Proteome of untreated human 22Rv1 prostate cancer cells (rows 1–236 of 5202)

22Rv1 is a human prostate carcinoma line that expresses the androgen receptor. Whole-cell protein extracts were digested with trypsin and analysed by label-free LC-MS. These cells are the untreated reference for sublines adapted to long-term zinc exposure, a model for how prostate cells handle zinc during cancer development.

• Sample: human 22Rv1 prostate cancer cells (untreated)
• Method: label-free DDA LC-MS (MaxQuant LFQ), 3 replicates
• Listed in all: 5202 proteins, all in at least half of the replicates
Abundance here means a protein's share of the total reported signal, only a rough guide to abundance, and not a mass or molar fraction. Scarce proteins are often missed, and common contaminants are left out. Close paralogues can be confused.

ACTG1 (Actin, cytoplasmic 2): 25000 ppm; H4C1 (Histone H4): 24000 ppm; GAPDH (Glyceraldehyde-3-phosphate dehydrogenase): 18000 ppm; HSP90B1 (Endoplasmin): 14000 ppm; H2BC14/H2BC15/H2BC9/… (Histone H2B type 1-M): 14000 ppm; H2AC14/H2AC12/H2AC18/… (Histone H2A type 1-J): 13000 ppm; HSPD1 (60 kDa heat shock protein, mitochondrial): 12000 ppm; H3C15/H3-4/H3-3A/… (Histone H3.2): 11000 ppm; TUBA1B (Tubulin alpha-1B chain): 11000 ppm; TUBB4B (Tubulin beta-4B chain): 11000 ppm; HSP90AA1 (Heat shock protein HSP 90-alpha): 11000 ppm; EEF1A1/EEF1A1P5 (Elongation factor 1-alpha 1): 8700 ppm; HSPA5 (Endoplasmic reticulum chaperone BiP): 8300 ppm; PPIA (Peptidyl-prolyl cis-trans isomerase A): 7200 ppm; FASN (Fatty acid synthase): 6900 ppm; PDIA4 (Protein disulfide-isomerase A4): 6300 ppm; RPS27A/UBA52/UBB/… (Ubiquitin-ribosomal protein eS31 fusion protein): 6200 ppm; TPI1 (Triosephosphate isomerase): 6200 ppm; ATP5F1B (ATP synthase F(1) complex subunit beta, mitochondrial): 6200 ppm.
HSPA8 (Heat shock cognate 71 kDa protein): 5600 ppm; ENO1 (Alpha-enolase): 5500 ppm; PDIA3 (Protein disulfide-isomerase A3): 5500 ppm; ATP5F1A (ATP synthase F(1) complex subunit alpha, mitochondrial): 5300 ppm; HNRNPA2B1 (Heterogeneous nuclear ribonucleoproteins A2/B1): 5100 ppm; CKB (Creatine kinase B-type): 5100 ppm; MDH2 (Malate dehydrogenase, mitochondrial): 5000 ppm; H1-2 (Histone H1.2): 4800 ppm; PRKDC (DNA-dependent protein kinase catalytic subunit): 4500 ppm; PKM (Pyruvate kinase PKM): 4500 ppm; HNRNPU (Heterogeneous nuclear ribonucleoprotein U): 4300 ppm; MYH9 (Myosin-9): 4200 ppm; PARP1 (Poly [ADP-ribose] polymerase 1): 4100 ppm; EEF2 (Elongation factor 2): 4000 ppm; H1-5 (Histone H1.5): 4000 ppm; LMNA (Prelamin-A/C): 4000 ppm; YWHAE (14-3-3 protein epsilon): 3900 ppm; HSP90AB1 (Heat shock protein HSP 90-beta): 3900 ppm; HNRNPK (Heterogeneous nuclear ribonucleoprotein K): 3600 ppm.
FLNB (Filamin-B): 3600 ppm; HSPA9 (Stress-70 protein, mitochondrial): 3600 ppm; LDHA (L-lactate dehydrogenase A chain): 3500 ppm; NCL (Nucleolin): 3500 ppm; CALR (Calreticulin): 3400 ppm; CLTC (Clathrin heavy chain 1): 3300 ppm; PPIB (Peptidyl-prolyl cis-trans isomerase B): 3200 ppm; TKT (Transketolase): 3200 ppm; LDHB (L-lactate dehydrogenase B chain): 3100 ppm; HSPE1 (10 kDa heat shock protein, mitochondrial): 3100 ppm; YWHAZ (14-3-3 protein zeta/delta): 3100 ppm; ALDOA (Fructose-bisphosphate aldolase A): 3100 ppm; PGK1 (Phosphoglycerate kinase 1): 3100 ppm; P4HB (Protein disulfide-isomerase): 3000 ppm; LMNB1 (Lamin-B1): 3000 ppm; NME2 (Nucleoside diphosphate kinase B): 2900 ppm; EIF4A1 (Eukaryotic initiation factor 4A-I): 2900 ppm; XRCC6 (X-ray repair cross-complementing protein 6): 2800 ppm; HNRNPM (Heterogeneous nuclear ribonucleoprotein M): 2700 ppm.
NPM1 (Nucleophosmin): 2600 ppm; TUBB (Tubulin beta chain): 2600 ppm; GANAB (Neutral alpha-glucosidase AB): 2500 ppm; SLC25A6 (ADP/ATP translocase 3): 2500 ppm; HNRNPC/HNRNPCL1/HNRNPCL2 (Heterogeneous nuclear ribonucleoproteins C1/C2): 2500 ppm; RPL7 (Large ribosomal subunit protein uL30): 2500 ppm; HMGB1 (High mobility group protein B1): 2400 ppm; HNRNPA1/HNRNPA1L2/HNRNPA1L3 (Heterogeneous nuclear ribonucleoprotein A1): 2400 ppm; PRDX2 (Peroxiredoxin-2): 2300 ppm; PRDX1 (Peroxiredoxin-1): 2300 ppm; KRT8 (Keratin, type II cytoskeletal 8): 2200 ppm; CS (Citrate synthase, mitochondrial): 2200 ppm; IDH1 (Isocitrate dehydrogenase [NADP] cytoplasmic): 2200 ppm; RPL6 (Large ribosomal subunit protein eL6): 2100 ppm; SHMT2 (Serine hydroxymethyltransferase, mitochondrial): 2100 ppm; CSE1L (Exportin-2): 2100 ppm; PRDX6 (Peroxiredoxin-6): 2100 ppm; DHX9 (ATP-dependent RNA helicase A): 2100 ppm; PFN1 (Profilin-1): 2000 ppm.
DYNC1H1 (Cytoplasmic dynein 1 heavy chain 1): 2000 ppm; HYOU1 (Hypoxia up-regulated protein 1): 2000 ppm; GPI (Glucose-6-phosphate isomerase): 2000 ppm; TUFM (Elongation factor Tu, mitochondrial): 1900 ppm; PHB2 (Prohibitin-2): 1900 ppm; H3-7 (Histone H3-7): 1800 ppm; VCP (Transitional endoplasmic reticulum ATPase): 1800 ppm; CFL1 (Cofilin-1): 1800 ppm; RPL4 (Large ribosomal subunit protein uL4): 1800 ppm; ILF3 (Interleukin enhancer-binding factor 3): 1800 ppm; SFPQ (Splicing factor, proline- and glutamine-rich): 1800 ppm; PEBP1 (Phosphatidylethanolamine-binding protein 1): 1800 ppm; RPS4X (Small ribosomal subunit protein eS4, X isoform): 1800 ppm; PLEC (Plectin): 1700 ppm; XRCC5 (X-ray repair cross-complementing protein 5): 1700 ppm; EPRS1 (Bifunctional glutamate/proline--tRNA ligase): 1700 ppm; UBA1 (Ubiquitin-like modifier-activating enzyme 1): 1700 ppm; H2BC21/H2BC3/H2BC17/… (Histone H2B type 2-E): 1600 ppm; ACTC1/ACTA1 (Actin, alpha cardiac muscle 1): 1600 ppm.
CCT8 (T-complex protein 1 subunit theta): 1600 ppm; ACO2 (Aconitate hydratase, mitochondrial): 1600 ppm; RPSA (Small ribosomal subunit protein uS2): 1600 ppm; RPN1 (Dolichyl-diphosphooligosaccharide--protein glycosyltransferase subunit 1): 1500 ppm; DDX39B (Spliceosome RNA helicase DDX39B): 1500 ppm; AHNAK (Neuroblast differentiation-associated protein AHNAK): 1500 ppm; CANX (Calnexin): 1500 ppm; ACTN4 (Alpha-actinin-4): 1500 ppm; CCT2 (T-complex protein 1 subunit beta): 1500 ppm; PGAM1 (Phosphoglycerate mutase 1): 1500 ppm; AHCY (Adenosylhomocysteinase): 1500 ppm; MAP4 (Microtubule-associated protein 4): 1500 ppm; RPS9 (Small ribosomal subunit protein uS4): 1500 ppm; TRIM28 (Transcription intermediary factor 1-beta): 1500 ppm; ALDH3A2 (Aldehyde dehydrogenase family 3 member A2): 1500 ppm; RPL7A (Large ribosomal subunit protein eL8): 1400 ppm; ACLY (ATP-citrate synthase): 1400 ppm; RPS3 (Small ribosomal subunit protein uS3): 1400 ppm; HNRNPL (Heterogeneous nuclear ribonucleoprotein L): 1400 ppm.
RPL13 (Large ribosomal subunit protein eL13): 1400 ppm; CCT3 (T-complex protein 1 subunit gamma): 1400 ppm; EIF5A/EIF5AL1 (Eukaryotic translation initiation factor 5A-1): 1400 ppm; DDX17 (Probable ATP-dependent RNA helicase DDX17): 1400 ppm; HSPA1B/HSPA1A (Heat shock 70 kDa protein 1B): 1400 ppm; PTBP1 (Polypyrimidine tract-binding protein 1): 1400 ppm; CAND1 (Cullin-associated NEDD8-dissociated protein 1): 1400 ppm; YBX1 (Y-box-binding protein 1): 1300 ppm; HNRNPD (Heterogeneous nuclear ribonucleoprotein D0): 1300 ppm; FH (Fumarate hydratase, mitochondrial): 1300 ppm; EEF1G (Elongation factor 1-gamma): 1300 ppm; PABPC1 (Polyadenylate-binding protein 1): 1300 ppm; STIP1 (Stress-induced-phosphoprotein 1): 1300 ppm; KRT18 (Keratin, type I cytoskeletal 18): 1300 ppm; RPLP0/RPLP0P6 (Large ribosomal subunit protein uL10): 1200 ppm; FKBP4 (Peptidyl-prolyl cis-trans isomerase FKBP4): 1200 ppm; PHB1 (Prohibitin 1): 1200 ppm; H2AZ2/H2AZ1 (Histone H2A.V): 1200 ppm; RPS16 (Small ribosomal subunit protein uS9): 1200 ppm.
LRPPRC (Leucine-rich PPR motif-containing protein, mitochondrial): 1200 ppm; HSPA6/HSPA7 (Heat shock 70 kDa protein 6): 1200 ppm; RAN (GTP-binding nuclear protein Ran): 1200 ppm; RPL3 (Large ribosomal subunit protein uL3): 1200 ppm; TCP1 (T-complex protein 1 subunit alpha): 1200 ppm; RPS18 (Small ribosomal subunit protein uS13): 1200 ppm; GDI2 (Rab GDP dissociation inhibitor beta): 1200 ppm; PCBP2 (Poly(rC)-binding protein 2): 1200 ppm; RPS2 (Small ribosomal subunit protein uS5): 1200 ppm; MATR3 (Matrin-3): 1200 ppm; FUS (RNA-binding protein FUS): 1200 ppm; HNRNPF (Heterogeneous nuclear ribonucleoprotein F): 1200 ppm; MACROH2A1 (Core histone macro-H2A.1): 1100 ppm; HMGB2 (High mobility group protein B2): 1100 ppm; CCT4 (T-complex protein 1 subunit delta): 1100 ppm; RPS3A (Small ribosomal subunit protein eS1): 1100 ppm; SLC25A3 (Solute carrier family 25 member 3): 1100 ppm; RPS13 (Small ribosomal subunit protein uS15): 1100 ppm; RAB1B/RAB1C (Ras-related protein Rab-1B): 1100 ppm.
MANF (Mesencephalic astrocyte-derived neurotrophic factor): 1100 ppm; KPNB1 (Importin subunit beta-1): 1100 ppm; HP1BP3 (Heterochromatin protein 1-binding protein 3): 1100 ppm; PDIA6 (Protein disulfide-isomerase A6): 1100 ppm; CCT6A (T-complex protein 1 subunit zeta): 1100 ppm; PRDX3 (Thioredoxin-dependent peroxide reductase, mitochondrial): 1000 ppm; DPYSL2 (Dihydropyrimidinase-related protein 2): 1000 ppm; CYCS (Cytochrome c): 1000 ppm; CKMT1A (Creatine kinase U-type, mitochondrial): 1000 ppm; RPL18 (Large ribosomal subunit protein eL18): 1000 ppm; SET (Protein SET): 1000 ppm; TAGLN2 (Transgelin-2): 1000 ppm; GOT2 (Aspartate aminotransferase, mitochondrial): 1000 ppm; ILF2 (Interleukin enhancer-binding factor 2): 1000 ppm; IMPDH2 (Inosine-5'-monophosphate dehydrogenase 2): 1000 ppm; ACADVL (Very long-chain specific acyl-CoA dehydrogenase, mitochondrial): 1000 ppm; CCT5 (T-complex protein 1 subunit epsilon): 1000 ppm; GLUD1 (Glutamate dehydrogenase 1, mitochondrial): 1000 ppm; CTNNA1 (Catenin alpha-1): 1000 ppm.
NUMA1 (Nuclear mitotic apparatus protein 1): 990 ppm; HADHA (Trifunctional enzyme subunit alpha, mitochondrial): 980 ppm; USP5 (Ubiquitin carboxyl-terminal hydrolase 5): 980 ppm; RPLP2 (Large ribosomal subunit protein P2): 980 ppm; HNRNPH1 (Heterogeneous nuclear ribonucleoprotein H): 970 ppm; UGDH (UDP-glucose 6-dehydrogenase): 950 ppm; GCN1 (Stalled ribosome sensor GCN1): 940 ppm; PSMD2 (26S proteasome non-ATPase regulatory subunit 2): 940 ppm; NME1 (Nucleoside diphosphate kinase A): 940 ppm; RPS14 (Small ribosomal subunit protein uS11): 940 ppm; RPL10A (Large ribosomal subunit protein uL1): 940 ppm; RPL15 (Large ribosomal subunit protein eL15): 940 ppm; RBMX (RNA-binding motif protein, X chromosome): 930 ppm; CCT7 (T-complex protein 1 subunit eta): 920 ppm; CKAP4 (Cytoskeleton-associated protein 4): 920 ppm; RPL23A (Large ribosomal subunit protein uL23): 920 ppm; PPP2R1A (Serine/threonine-protein phosphatase 2A 65 kDa regulatory subunit A alpha isoform): 910 ppm; MTHFD1 (C-1-tetrahydrofolate synthase, cytoplasmic): 910 ppm; RACK1 (Small ribosomal subunit protein RACK1): 910 ppm.
MDH1 (Malate dehydrogenase, cytoplasmic): 910 ppm; PRPF8 (Pre-mRNA-processing-splicing factor 8): 900 ppm; HSPB1 (Heat shock protein beta-1): 900 ppm; ACTN1 (Alpha-actinin-1): 900 ppm; RPL35 (Large ribosomal subunit protein uL29): 890 ppm; PA2G4 (Proliferation-associated protein 2G4): 890 ppm; KHSRP (Far upstream element-binding protein 2): 880 ppm; ATIC (Bifunctional purine biosynthesis protein ATIC): 880 ppm; TALDO1 (Transaldolase): 880 ppm; RPS11 (Small ribosomal subunit protein uS17): 880 ppm; SND1 (Staphylococcal nuclease domain-containing protein 1): 870 ppm; RPS8 (Small ribosomal subunit protein eS8): 870 ppm; ATP1A1 (Sodium/potassium-transporting ATPase subunit alpha-1): 870 ppm; VDAC1 (Non-selective voltage-gated ion channel VDAC1): 870 ppm; SNRNP200 (U5 small nuclear ribonucleoprotein 200 kDa helicase): 860 ppm; ATP5PO (ATP synthase peripheral stalk subunit OSCP, mitochondrial): 860 ppm; ESYT1 (Extended synaptotagmin-1): 860 ppm; AARS1 (Alanine--tRNA ligase, cytoplasmic): 860 ppm; PARK7 (Parkinson disease protein 7): 850 ppm.
UQCRC2 (Cytochrome b-c1 complex subunit 2, mitochondrial): 850 ppm; LONP1 (Lon protease homolog, mitochondrial): 840 ppm; PCNA (Proliferating cell nuclear antigen): 840 ppm; RPL31 (Large ribosomal subunit protein eL31): 830 ppm; RUVBL2 (RuvB-like 2): 830 ppm; COPA (Coatomer subunit alpha): 820 ppm; HSD17B4 (Peroxisomal multifunctional enzyme type 2): 820 ppm; RPL5 (Large ribosomal subunit protein uL18): 810 ppm; EIF4G1 (Eukaryotic translation initiation factor 4 gamma 1): 810 ppm; PDCD6IP (Programmed cell death 6-interacting protein): 800 ppm; NPEPPS (Puromycin-sensitive aminopeptidase): 800 ppm; HNRNPR (Heterogeneous nuclear ribonucleoprotein R): 800 ppm; NONO (Non-POU domain-containing octamer-binding protein): 800 ppm; SF3B1 (Splicing factor 3B subunit 1): 800 ppm; ALDH9A1 (4-trimethylaminobutyraldehyde dehydrogenase): 790 ppm; IARS2 (Isoleucine--tRNA ligase, mitochondrial): 790 ppm; ECH1 (Delta(3,5)-Delta(2,4)-dienoyl-CoA isomerase, mitochondrial): 790 ppm; GTF2I (General transcription factor II-I): 790 ppm; FOLH1/FOLH1B (Glutamate carboxypeptidase 2): 780 ppm.
MARCKS (Myristoylated alanine-rich C-kinase substrate): 780 ppm; RUVBL1 (RuvB-like 1): 780 ppm; RPL8 (Large ribosomal subunit protein uL2): 770 ppm; PGD (6-phosphogluconate dehydrogenase, decarboxylating): 770 ppm; ANXA5 (Annexin A5): 770 ppm; PHGDH (D-3-phosphoglycerate dehydrogenase): 760 ppm; MAOA (Amine oxidase [flavin-containing] A): 760 ppm; EIF3A (Eukaryotic translation initiation factor 3 subunit A): 760 ppm.

Actin, histones, glycolytic enzymes and ER and mitochondrial chaperones lead the list, as expected for a proliferating cell line. Fatty acid synthase and brain-type creatine kinase also rank high, which fits a hormone-responsive prostate cancer line.